## Streptomyces coelicolor Lyase (SCO7171)

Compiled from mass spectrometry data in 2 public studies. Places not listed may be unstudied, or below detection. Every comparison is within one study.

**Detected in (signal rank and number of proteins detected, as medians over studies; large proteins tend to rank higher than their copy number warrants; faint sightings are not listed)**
- cultured cells	rank 1300 of 2100 (2 studies, 1200 to 1300)

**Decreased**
- strain 2H1I vs wild type, in Streptomyces coelicolor colonies grown on SFM agar: quantified only in Wild type (n=3)
- strain 9H1A vs wild type, in Streptomyces coelicolor colonies grown on SFM agar: quantified only in Wild type (n=3)
- strain 9H1B vs wild type, in Streptomyces coelicolor colonies grown on SFM agar: quantified only in Wild type (n=3)